# LGALS3 Galectin, Macaca fascicularis [A0A7N9CYL1]

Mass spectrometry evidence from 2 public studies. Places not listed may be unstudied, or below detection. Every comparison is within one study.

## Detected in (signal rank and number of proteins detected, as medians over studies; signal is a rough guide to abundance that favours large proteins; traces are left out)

• spinal cord  #1500 of 5200 (1 study)
• cerebral cortex  #2100 of 5300 (1 study)

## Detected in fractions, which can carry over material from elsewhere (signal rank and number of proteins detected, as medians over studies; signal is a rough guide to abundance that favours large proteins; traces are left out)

• cerebral cortex, synaptosomes  #2100 of 7900 (1 study)